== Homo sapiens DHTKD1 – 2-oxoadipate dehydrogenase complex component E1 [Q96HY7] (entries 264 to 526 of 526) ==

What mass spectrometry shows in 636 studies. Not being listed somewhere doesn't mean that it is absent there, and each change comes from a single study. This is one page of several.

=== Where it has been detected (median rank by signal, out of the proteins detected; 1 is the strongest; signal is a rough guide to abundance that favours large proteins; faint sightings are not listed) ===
  DKFZ-BT66 cells [no. 3300 of 5700 (1 study)]
  CD34+ bone marrow cells [no. 2800 of 4100 (1 study)]
  KM12SM cells [no. 3500 of 6700 (1 study)]
  N/TERT keratinocytes [no. 3000 of 4700 (1 study)]
  JJN-3 cells [no. 4000 of 8400 (1 study)]
  fibroblasts [no. 3700 of 7300 (3 studies, 3600 to 3800)]
  SW1463 cells [no. 4000 of 8600 (1 study)]
  stem cell-derived cerebral organoids [no. 3200 of 5600 (1 study)]
  Panc 10.05 cells [no. 3200 of 5500 (1 study)]
  K562 cells [no. 3700 of 7300 (11 studies, middle half 3100 to 4400)]
  pancreatic stroma [no. 3200 of 5300 (1 study)]
  skull [no. 2800 of 4200 (2 studies, 2300 to 3300)]
  A375 cells [no. 3400 of 6200 (7 studies, 3400 to 4500)]
  PSN1 cells [no. 4100 of 8900 (1 study)]
  cultured cancer cells [no. 4000 of 8300 (1 study)]
  organotypic epidermis [no. 3600 of 6700 (1 study)]
  cancer-associated fibroblasts [no. 3600 of 6700 (2 studies, 3200 to 4000)]
  A2780 cells [no. 3800 of 7600 (2 studies, 3800 to 3900)]
  mobilized peripheral blood CD34+ cells [no. 4000 of 8300 (1 study)]
  pelvis [no. 3200 of 5400 (1 study)]
  brain organoids (Homo sapiens with Oropouche virus) [no. 3200 of 5200 (1 study)]
  glioblastoma cells [no. 3800 of 7200 (3 studies, 1900 to 5800)]
  LS180 cells [no. 4600 of 11000 (1 study)]
  mesenchymal stem cells [no. 3700 of 6800 (1 study)]
  midbrain organoids [no. 3500 of 6300 (1 study)]
  OE33 cells [no. 3300 of 5500 (1 study)]
  GAMG cells [no. 3700 of 7000 (2 studies, 3600 to 3900)]
  white matter [no. 3700 of 6900 (1 study)]
  NCI-H1975 cells [no. 4000 of 7900 (1 study)]
  AML blasts [no. 3400 of 5800 (2 studies, 2700 to 4100)]
  monocyte-derived macrophages [no. 3400 of 5700 (3 studies, 1500 to 3500)]
  naive pluripotent stem cells [no. 3000 of 4300 (1 study)]
  MDA-MB-231 cells [no. 4200 of 8500 (6 studies, 2900 to 4700)]
  iPSC-derived astrocytes (Homo sapiens with JC polyomavirus) [no. 4000 of 7600 (1 study)]
  colon mucosa [no. 3200 of 4900 (1 study)]
  HEK293T cells (Homo sapiens with Severe acute respiratory syndrome coronavirus 2) [no. 3300 of 5200 (1 study)]
  intestinal organoid monolayers (Homo sapiens with microbial community) [no. 3700 of 6300 (1 study)]
  A549 cells (Homo sapiens with Influenza B virus) [no. 3400 of 5300 (1 study)]
  iPSC-derived endothelial cells [no. 3800 of 6700 (1 study)]
  hepatic stellate cells [no. 3700 of 6400 (1 study)]
  T-ALL cells [no. 4000 of 7500 (1 study)]
  iPSC-derived astrocytes [no. 3800 of 6800 (4 studies, 1600 to 4800)]
  SW620 cells [no. 4000 of 7300 (2 studies, 3400 to 4600)]
  CD34+ hematopoietic stem/progenitor cells [no. 3900 of 7000 (1 study)]
  KM12C cells [no. 3800 of 6800 (1 study)]
  OVSAHO cells [no. 3300 of 5000 (1 study)]
  OCI-Ly1 cells [no. 4100 of 7900 (1 study)]
  hippocampus [no. 3200 of 4800 (1 study)]
  H9 embryonic stem cells [no. 3200 of 4600 (1 study)]
  endothelial colony forming cells [no. 4300 of 8300 (1 study)]
  HPAF-II cells [no. 3300 of 4900 (1 study)]
  OVCAR-8 cells [no. 3700 of 6300 (2 studies, 3700 to 3800)]
  SW480 cells [no. 4200 of 7900 (5 studies, 3600 to 5200)]
  neural stem cells [no. 4300 of 8400 (2 studies, 4300 to 4400)]
  A549 cells [no. 4000 of 7300 (17 studies, middle half 3600 to 4200)]
  A549 cells (Homo sapiens with Human adenovirus C serotype 5) [no. 3600 of 5600 (1 study)]
  low-grade serous ovarian carcinoma cell lines [no. 3500 of 5500 (1 study)]
  enteroids [no. 3800 of 6300 (1 study)]
  WM239A cells [no. 4100 of 7200 (1 study)]
  testis [no. 3700 of 5700 (1 study)]
  DAOY cells [no. 4000 of 7000 (1 study)]
  AML cells [no. 3700 of 5800 (4 studies, 2600 to 4100)]
  RS4;11 cells [no. 3700 of 5800 (1 study)]
  adrenal gland [no. 3900 of 6300 (1 study)]
  SUM159PT cells [no. 4200 of 7200 (1 study)]
  EGI-1 cells [no. 3800 of 5800 (1 study)]
  SW1990 cells [no. 4200 of 7000 (1 study)]
  iPSC-derived midbrain dopaminergic neurons [no. 4100 of 6800 (2 studies, 3800 to 4400)]
  intestinal epithelial cell monolayers [no. 3700 of 5500 (1 study)]
  T24 cells [no. 4400 of 7700 (2 studies, 2800 to 6000)]
  iPSC-derived dopaminergic neurons [no. 4700 of 8800 (1 study)]
  H441 cells [no. 4500 of 7700 (2 studies, 4100 to 4800)]
  MelJuSo cells [no. 4100 of 6700 (1 study)]
  foreskin fibroblasts [no. 4300 of 7200 (1 study)]
  RKO cells [no. 4300 of 7300 (3 studies, 3300 to 5100)]
  leukemic stem/progenitor cells [no. 4500 of 7800 (1 study)]
  A673 cells [no. 4100 of 6300 (1 study)]
  hESC-derived organoids [no. 4300 of 7200 (1 study)]
  tumor pericytes [no. 3800 of 5600 (1 study)]
  Kasumi-1 cells [no. 3900 of 5900 (1 study)]
  HCT116 cells [no. 4400 of 7400 (7 studies, 3000 to 6000)]
  HT-29 cells [no. 5000 of 9400 (2 studies)]
  colorectal tumor [no. 4600 of 8000 (2 studies, 4000 to 5300)]
  PC-3 cells [no. 4500 of 7500 (3 studies, 3300 to 4600)]
  colon goblet cells [no. 4300 of 6800 (1 study)]
  HepG2 cells [no. 4400 of 7000 (8 studies, middle half 3500 to 4900)]
  2-cell embryo [no. 4100 of 6100 (1 study)]
  microglia [no. 4500 of 7200 (1 study)]
  fibroblasts (Homo sapiens with human cytomegalovirus) [no. 4300 of 6600 (1 study)]
  U1 cells (Homo sapiens with Human immunodeficiency virus 1) [no. 4300 of 6400 (1 study)]
  germinal vesicle oocytes [no. 4200 of 6000 (1 study)]
  H460 cells [no. 4300 of 6500 (1 study)]
  HUVEC [no. 4800 of 7900 (2 studies, 4500 to 5100)]
  1BR3-hTERT cells [no. 4600 of 7400 (1 study)]
  Mono-Mac-6 cells [no. 4200 of 6000 (1 study)]
  Jurkat cells [no. 4700 of 7500 (5 studies, 2000 to 5300)]
  pancreatic neuroendocrine neoplasm [no. 4600 of 7000 (1 study)]
  LM2 cells [no. 4700 of 7400 (1 study)]
  OV231 cells [no. 4700 of 7200 (1 study)]
  PANC-1 cells [no. 5100 of 8500 (2 studies, 4400 to 5800)]
  lymphoma cell lines [no. 5300 of 9100 (1 study)]
  EBC-1 cells [no. 4700 of 7100 (1 study)]
  iPSC-derived midbrain progenitor cells [no. 4600 of 6700 (1 study)]
  Ewing sarcoma cells [no. 4800 of 7300 (1 study)]
  lentoid bodies [no. 5300 of 8700 (1 study)]
  hTERT RPE-1 cells [no. 4800 of 7100 (1 study)]
  U-87 MG cells [no. 5100 of 7900 (2 studies, 5000 to 5200)]
  SaOS-2 cells [no. 4800 of 7000 (1 study)]
  skin organoid epidermis [no. 4900 of 7100 (1 study)]
  QBI-293 cells [no. 4900 of 7000 (1 study)]
  U2OS cells [no. 5300 of 8300 (4 studies, 4200 to 6000)]
  skin fibroblasts [no. 5100 of 7300 (2 studies, 3800 to 6300)]
  cholangiocytes [no. 5100 of 7500 (1 study)]
  head and neck squamous cell carcinoma tumor [no. 5800 of 9200 (1 study)]
  LP-1 cells [no. 5500 of 8100 (1 study)]
  HT-1080 cells [no. 5800 of 8900 (1 study)]
  OPM-2 cells [no. 5600 of 8100 (1 study)]
  SK-MEL-147 cells [no. 5500 of 8000 (1 study)]
  SNU-C5 cells (Homo sapiens with Escherichia coli) [no. 6100 of 9100 (1 study)]

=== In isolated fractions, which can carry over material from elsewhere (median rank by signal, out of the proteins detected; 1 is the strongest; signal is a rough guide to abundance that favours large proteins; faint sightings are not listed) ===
  liver, low-speed pellet [no. 360 of 3600 (1 study)]
  K562 cells, mitochondria [no. 400 of 3100 (1 study)]
  SH-SY5Y cells, mitochondria [no. 480 of 3000 (1 study)]
  liver, microsomes [no. 640 of 3800 (1 study)]
  HAP1 cells, mitochondria [no. 570 of 2700 (1 study)]
  HEK293T cells, mitochondria [no. 680 of 2800 (2 studies, 670 to 690)]
  HEK293 cells, mitochondria [no. 800 of 3400 (3 studies, 550 to 2000)]
  retinal pigment epithelium, mitochondria-enriched fraction [no. 890 of 4100 (1 study)]

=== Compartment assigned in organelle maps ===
  mitochondrion [U2OS cells, Flp-In 293 cells, MRC-5 cells, fibroblasts, liver, HEK293 cells, SGBS adipocytes, THP-1 cells, iNeurons, CFBE41o- cells, A549 cells]

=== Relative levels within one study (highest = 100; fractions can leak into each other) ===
  biliary tract cancer cell lines 100, breast cancer cell lines 90, endometrium cancer cell lines 58, ovary cancer cell lines 55, down to pleura cancer cell lines 18
  HCC70 cells 100, HCC1187 cells 81, LCC2 cells 80, MCF7 cells 75, down to HCC1954 cells 53
  T47D cells 100, HCC1419 cells 64, MCF7 cells 50, HCC1143 cells 47, down to CAL-51 cells 35
  HCC2157 cells 100, SUM185PE cells 59, MDA-MB-453 cells 59, MDA-MB-468 cells 45, down to MDA-MB-231 cells 34
  hepatocytes 100, Kupffer cells 7, hepatic stellate cells 2, liver sinusoidal endothelial cells 1
  embryoid bodies 100, embryonic stem cells 91, foreskin fibroblasts 53
  embryoid bodies 100, embryonic stem cells 56, foreskin fibroblasts 39
  MV4-11 cells 100, RS4;11 cells 44, Kasumi-1 cells 37, THP-1 cells 35, down to EOL-1 cells 8
  RPMI-7951 cells 100, A375 cells 72, SH-4 cells 59, SK-MEL-3 cells 56, down to G-361 cells 39
  Kasumi-10 cells 100, TMD5 cells 71, 380 cells 65, COG-LL-355h cells 64, down to COG-LL-394h cells 16
  embryonic stem cells 100, 2102Ep cells 56
  induced pluripotent stem cells 100, iPSC-derived endothelial cells 41, HUVEC 29
  CAL-33 cells 100, SK-N-AS cells 53, HEK293T cells 47, Jurkat cells 26
  HEK293T cells 100, RPE1 cells 46, U2OS cells 39, HCT116 cells 31
  PLC/PRF/5 cells 100, HuH-6 cells 67, HuH-1 cells 65, PH5CH hepatocytes 43, down to HLF cells 16
  MCF7 cells 100, NCI-H2030 cells 96, SK-MEL-2 cells 52, A431 cells 49, down to Jurkat cells 8
  MIA PaCa-2 cells 100, AsPC-1 cells 81, Panc 10.05 cells 46, HPAC cells 46, down to PANC-1 cells 18
  MCF7 cells 100, HEK293 cells 42, Jurkat cells 29, LNCaP cells 28, down to U2OS cells 11
  PLC/PRF/5 cells 100, Huh-6 cells 67, HuH-1 cells 65, PH5CM-LTb1 cells 45, down to HLF cells 16
  fractions of neural stem cells: cytosol 100, whole 90, nucleus 24
  MCF10A cells 100, BT-549 cells 60, MDA-MB-231 cells 4
  fractions of HEK293T cells: whole 100, microsomes 20, SEC61b-positive ER membrane vesicles 14
  fractions of MDA-MB-231 cells: motile vesicles 100, blebbisomes 40, small extracellular vesicles 8

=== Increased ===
  22Rv1 prostate cancer cells vs benign RWPE-1 cells, both in MEM, in human 22Rv1 prostate cancer cells vs human RWPE-1 benign prostate epithelial cells: 1.9x (n=3)
  TGS1 knockdown vs control shRNA, in human acute myeloid leukaemia cells: 1.6x (n=3)
  Torin vs DMSO, in cultured human cells (FamC set): 1.4x (n=4)
  Torin vs DMSO, in cultured human cells (FamB set): 1.4x (n=4)
  conversion into adipocyte-like cells vs non-converted fibroblasts, in normal human dermal fibroblasts cultured in vitro: 4.3x (n=6)
  rosiglitazone vs solvent control, in adipocytes differentiated in culture from stromal vascular fraction cells of human subcutaneous adipose tissue: 2.1x (n=7)
  embryoid body differentiation vs undifferentiated stem cells, in embryoid bodies differentiated from human HS980 embryonic stem cells vs human HS980 embryonic stem cells: 1.8x (n=3)
  MRPS27 knockout vs wild type, in human HEK293 cells: 1.9x (n=4)
  SDHA knockout vs control, in human HEK293 cells: 1.7x (n=3)
  14 days on 3D PDMS scaffolds vs day 0, in CD34-positive hematopoietic stem cells from mobilized peripheral blood of healthy donors, expanded in vitro: 1.7x (n=4)
  day 12 of HC3X differentiation vs day 0 undifferentiated, in human induced pluripotent stem cells undergoing hepatogenic differentiation: 2.1x (n=4)
  day 20 of HC3X differentiation vs day 0 undifferentiated, in human induced pluripotent stem cells undergoing hepatogenic differentiation: 2.1x (n=4)
  Torin2 (24 h) vs DMSO, in human HMC3 microglial cells: 1.8x (n=3)
  induced hepatocytes vs iPSCs, both control, in induced hepatocytes differentiated from human iPSCs in culture vs human induced pluripotent stem cells: 2.4x (n=5)
  Ngn2-induced neurons (18 days) vs hiPSCs, in human hiPSC-derived Ngn2-induced neurons vs human hiPSCs: 6.5x (n=2)
  day 2 vs day 0 of neuronal differentiation, in H9 human embryonic stem cells differentiating into induced neurons by NGN2 induction: 1.8x (n=2)
  day 4 vs day 0 of neuronal differentiation, in H9 human embryonic stem cells differentiating into induced neurons by NGN2 induction: 2.2x (n=2)
  day 6 vs day 0 of neuronal differentiation, in H9 human embryonic stem cells differentiating into induced neurons by NGN2 induction: 2x (n=2)
  day 8 vs day 0 of neuronal differentiation, in H9 human embryonic stem cells differentiating into induced neurons by NGN2 induction: 1.9x (n=2); this study has 2 more such comparisons
  day 7 of neuronal induction vs undifferentiated iPSCs, in human iPSC-derived cells carrying doxycycline-inducible NGN2, cultured feeder-free: 1.6x (n=3)
  day 14 of neuronal induction vs undifferentiated iPSCs, in human iPSC-derived cells carrying doxycycline-inducible NGN2, cultured feeder-free: 1.6x (n=3)
  iPSC 201B7 vs parental dermal fibroblasts, in human induced pluripotent stem cells 201B7 vs human dermal fibroblasts HDF1388 in culture: 3.7x (n=3)
  day 60 vs day 5 of maturation, wild type, in human iPSC-derived cardiomyocytes: 3.2x (n=3)
  day 10 of neuronal differentiation vs undifferentiated iPSCs, in human KOLF2.1J iPSCs differentiated into neurons in culture: 1.7x (n=5)
  day 5 vs day 0 of doxycycline-induced NGN3 differentiation, in human NGN3-inducible iPSC-derived neurons (NGN3m line) differentiated in culture: 2.9x (n=3)
  day 5 vs day 3 of doxycycline-induced NGN3 differentiation, in human NGN3-inducible iPSC-derived neurons (NGN3m line) differentiated in culture: 1.8x (n=3)
  day 17 of differentiation vs day 0 iPSCs, in human Ff-I01 iPSCs differentiated into hepatocyte-like cells in 2D culture: 1.5x (n=2)
  PMA vs untreated, in SNORD91A-inactivated cells, in human K562 cells with SNORD91A gene inactivated: 3.1x (n=4)
  LIN28A overexpression vs empty vector, in human K562 cells stably transduced with a lentiviral vector: 1.4x (n=3)
  differentiation day 2 (48 h) vs proliferating myoblasts (day -1), in immortalized human KM155C25 skeletal muscle satellite cells: 1.4x (n=3)
  differentiation day 3 (72 h) vs proliferating myoblasts (day -1), in immortalized human KM155C25 skeletal muscle satellite cells: 1.4x (n=3)
  differentiation day 4 (96 h) vs proliferating myoblasts (day -1), in immortalized human KM155C25 skeletal muscle satellite cells: 1.5x (n=3)
  hepatocellular carcinoma vs intrahepatic cholangiocarcinoma on normal liver, in fresh-frozen tumour tissue from patients with liver or bile duct cancers: 2.7x (n=6)
  day 15 of differentiation vs day 0, wild type, in human LUHMES cells differentiated towards neurons in culture: 2.3x (n=3)
  co-culture with neural progenitor cells vs spheroids alone, in human MCF-7 breast cancer cells FACS-sorted from 3D spheroids: 1.9x (n=4)
  palbociclib (7 days) vs DMSO, in serum-containing medium, in human MDA-MB-231 breast cancer cells: 1.4x (n=2)
  ALKAL2 with lorlatinib vs ALKAL2 alone, 24 h, in human NB1 neuroblastoma cells: 1.3x (n=2)
  RMC-7977 (168 h) vs DMSO, in human PANC-1 pancreatic cancer cells: 1.6x (n=3)
  500 nM brequinar (7 days) vs DMSO, in human PaTu-8902 pancreatic cancer cells: 2.1x (n=3)
  5 uM brequinar (7 days) vs DMSO, in human PaTu-8902 pancreatic cancer cells: 2.5x (n=3)
  5 uM brequinar (24 h) vs DMSO, in human PaTu-8988T pancreatic cancer cells: 1.3x (n=3)
  long-term zinc treatment vs untreated, in human PC-3 prostate cancer cells: 2.3x (n=3)
  ZNF217 knockout vs wild type, in human RC-K8 lymphoma cell clones: 1.6x (n=4)
  STAU1 knockdown vs control, in human RD embryonal rhabdomyosarcoma cells: 3.1x (n=3)
  day 3 vs day 0 of neuronal induction, 2D culture, in human ReNcell neural stem cells differentiated into neurons: 1.7x (n=2)
  day 8 vs day 0 of neuronal induction, 2D culture, in human ReNcell neural stem cells differentiated into neurons: 2.3x (n=2)
  day 18 vs day 0 of neuronal induction, 2D culture, in human ReNcell neural stem cells differentiated into neurons: 2.5x (n=2)
  day 3 vs day 0 of neuronal induction, 3D culture, in human ReNcell neural stem cells differentiated into neurons: 1.6x (n=2); this study has 2 more such comparisons
  differentiation for 10 days vs undifferentiated, wild type, in human SH-SY5Y neuroblastoma cells: 1.9x (n=3)
  Semliki Forest virus infection vs mock, in human THP-1 cells: 1.8x (n=4)
  2% DMSO vs N2B27 medium without DMSO, in human naive pluripotent stem cells differentiated in 2D culture toward trophectoderm: 1.7x
  temozolomide for 3 days vs untreated, in human U251 glioblastoma cells under continuous temozolomide treatment: 1.5x (n=5)
  temozolomide for 6 days vs untreated, in human U251 glioblastoma cells under continuous temozolomide treatment: 1.7x (n=5)
  temozolomide for 10 days vs untreated, in human U251 glioblastoma cells under continuous temozolomide treatment: 1.5x (n=5)
  DON plus prostratin vs untreated, in human U937 promonocytic cells: 1.3x (n=3)

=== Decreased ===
  PeS-9 (4 µM, 48 h) vs DMSO vehicle, in human 22Rv1 prostate cancer cells: 2.1x (n=3)
  EBV infection (2 days) vs uninfected, in primary B cells isolated from human peripheral blood and cultured: 1.6x (n=3)
  EBV infection (4 days) vs uninfected, in primary B cells isolated from human peripheral blood and cultured: 1.7x (n=3)
  BT-549 triple-negative breast cancer cells vs non-tumorigenic MCF-10A cells, in human BT-549 breast cancer cells vs human MCF-10A breast epithelial cells: 1.6x (n=9)
  RS-35d (20 µM, 24 h) vs DMSO vehicle, in human BxPC-3 pancreatic ductal adenocarcinoma cells: quantified only in Control (n=3)
  hESC-macrophage engraftment vs no macrophages, day 3, in engineered cardiac microtissues from human embryonic stem cell-derived cardiomyocytes and fibroblasts: 1.7x (n=7)
  day 43 vs day 0 of differentiation, in human cerebral organoids derived from stem cells: 1.3x (n=4)
  day 70 vs day 0 of differentiation, in human cerebral organoids derived from stem cells: 1.4x (n=4)
  GC7 vs untreated, in human DU145 prostate cancer cells: 1.7x (n=3)
  40 µM berberine vs DMSO control, in human HCT116 colon cancer cells: quantified only in control (n=3, technical repeats)
  chronic heat stress 39 °C for 4 days vs 37 °C, wild type, in human HEK293T cells: 1.8x (n=3)
  chronic heat stress 39 °C for 4 days vs 37 °C, Hsp90α knockout, in human HEK293T cells: 1.8x (n=3)
  HNF4A DNA-binding domain deletion vs wild type, at day 16, in immature hepatocytes (day 16 of differentiation) derived from human embryonic stem cells: 2.4x (n=4)
  elesclomol with CuCl2 vs vehicle (DMSO), in human HT-1080 fibrosarcoma cells: 1.3x (n=3)
  hydrogen peroxide (2 h, lysed 24 h later) vs untreated, in proliferative early-passage human IMR90 lung fibroblasts: quantified only in untreated (n=3)
  day 14 of neuronal differentiation vs undifferentiated iPSCs, in human KOLF2.1J iPSCs differentiated into neurons in culture: 1.7x (n=5)
  day 28 of neuronal differentiation vs undifferentiated iPSCs, in human KOLF2.1J iPSCs differentiated into neurons in culture: 1.6x (n=5)
  day 4 of differentiation vs day 0 iPSCs, in human Ff-I01 iPSCs differentiated into hepatocyte-like cells in 2D culture: 1.8x (n=2)
  erdafitinib-resistant vs parental, in human JMSU1 bladder cancer cells: 2.1x (n=3)
  chronic BRAF-inhibitor resistant vs parental, both DMSO-treated, in human K029A melanoma cells: 1.7x (n=3)
  chromophobe renal cell carcinoma tumour vs adjacent healthy kidney tissue, in adjacent non-tumour kidney tissue from patients with chromophobe renal cell carcinoma: quantified only in healthy kidney (n=10)
  hepatocellular carcinoma tumor vs adjacent non-tumor tissue, in liver tissue from patients with hepatocellular carcinoma: 2.7x (n=124)
  hepatocellular carcinoma tumor vs matched adjacent non-tumor tissue, in liver tissue of hepatocellular carcinoma patients: 2.5x (n=8)
  lymphocyte-rich hepatocellular carcinoma vs adjacent normal tissue, in formalin-fixed paraffin-embedded liver tissue from patients with hepatocellular carcinoma: 2.6x (n=13)
  severe alcohol-related hepatitis vs healthy liver, in RIPA-soluble protein fraction of human liver tissue: 2.6x (n=11)
  LNCaP prostate cancer cells vs benign RWPE-1 cells, both in MEM, in human LNCaP prostate cancer cells vs human RWPE-1 benign prostate epithelial cells: 2.1x (n=3)
  classical Hodgkin lymphoma cells vs germinal centre B cells, in laser-microdissected cells from FFPE lymph node tissue of a patient with composite lymphoma: quantified only in Germinal centre (n=4, technical repeats)
  FGF2 (24 h) vs control, in human MCF-7 breast cancer cells: 1.8x (n=3)
  FGF4 (24 h) vs control, in human MCF-7 breast cancer cells: 1.6x (n=3)
  MDA-MB-231 triple-negative breast cancer cells vs non-tumorigenic MCF-10A cells, in human MDA-MB-231 breast cancer cells vs human MCF-10A breast epithelial cells: 17x (n=9)
  acinar cell carcinoma vs normal, in formalin-fixed paraffin-embedded pancreas tissue from people: 3.7x (n=9)
  pancreatoblastoma vs normal, in formalin-fixed paraffin-embedded pancreas tissue from people: 2.3x (n=9)
  PC3 prostate cancer cells vs benign RWPE-1 cells, both in MEM, in human PC3 prostate cancer cells vs human RWPE-1 benign prostate epithelial cells: 2.1x (n=3)
  12 h after enzymatic dissociation vs undissociated monolayer, in human induced pluripotent stem cell-derived retinal pigment epithelium monolayers: 1.4x (n=3)
  48 h after enzymatic dissociation vs undissociated monolayer, in human induced pluripotent stem cell-derived retinal pigment epithelium monolayers: 1.6x (n=3)
  FT671 vs DMSO, undifferentiated, in human SH-SY5Y neuroblastoma cells: 2.4x (n=3)
  TA shRNA knockdown vs no knockdown, both with doxycycline for 9 days, in human WaGa Merkel cell carcinoma cells: 1.8x (n=3)

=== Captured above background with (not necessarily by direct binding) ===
  MTS-APEX2 labelling pull-down vs negative control, in streptavidin pull-downs of biotin-labelled proteins from human HEK293 cells expressing mitochondrial matrix-targeted APEX2: 25x (n=3)
  TLR7 probe vs IgG control, in streptavidin pull-downs of cell-surface proximity-labelled human MEL562 melanoma cells: 5.3x (n=3)

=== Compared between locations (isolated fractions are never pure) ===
  embryonal carcinoma cells vs foreskin fibroblasts, in Homo sapiens: quantified only in EC cells (n=3)
  membrane/organelle fraction vs cytosol, resting cells, in Homo sapiens CD4+ T cells: 3.4x higher (n=3)
  embryonic stem cells vs foreskin fibroblasts, in Homo sapiens: quantified only in hESCs (n=3)
  foreskin fibroblasts vs H9 embryonic stem cells, in Homo sapiens: 1.7x lower (n=3)
  foreskin fibroblasts vs HS980 embryonic stem cells, in Homo sapiens: 1.4x lower (n=3)
  microsomes vs cell lysate, in human HEK293T cells expressing cleavable epitope-tagged SEC61b: 5.1x lower (n=3)
  hepatic stellate cells vs hepatocytes, in Homo sapiens: 63x lower (n=3)
  HUVECs vs iPSCs, in Homo sapiens: 3.3x lower (n=3)
  KURAMOCHI vs NIHOVCAR3 cells, in Homo sapiens: 2x higher (n=6)
  liver sinusoidal endothelial cells vs hepatocytes, in Homo sapiens: 450x lower (n=3)
  MoVes vs small EVs, in extracellular vesicles from human MDA-MB-231 breast cancer cells: 12x higher (n=3)
  nucleus vs whole cell input, in human neural stem cells: 3.8x lower (n=4)
  nucleus vs cytosol, in human neural stem cells: 4.2x lower (n=4)
  hSYN1::dTomato+ neurons vs SOX2::EGFP+ progenitors at day 120, in Homo sapiens: 1.3x lower (n=3)
  ductal organoids vs exocrine tissue, in Homo sapiens: 2.9x lower (n=2)
  islets vs exocrine tissue, non-pregnant, in Homo sapiens: 1.7x lower (n=6)
  skull vs vertebra, in Homo sapiens: 1.6x higher (n=15)

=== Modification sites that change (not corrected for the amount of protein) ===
  K881 acetylation (Q96HY7): HDAC3 knockout with catalytically inactive HDAC3 vs wild type, in human HAP1 cells: 1.6x lower (n=3)